Aedes aegypti 5565839 – 60S acidic ribosomal protein P1 [Q17BC2]

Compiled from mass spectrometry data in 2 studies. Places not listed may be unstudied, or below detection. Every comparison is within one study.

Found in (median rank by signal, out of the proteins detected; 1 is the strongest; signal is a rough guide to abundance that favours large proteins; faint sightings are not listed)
- larva	rank 14 of 860 (1 study)
- adult female	rank 29 of 450 (1 study)
- embryo (Aedes aegypti with Wolbachia pipientis)	rank 470 of 1000 (1 study)
- testis (Aedes aegypti with Wolbachia pipientis)	rank 1300 of 2400 (1 study)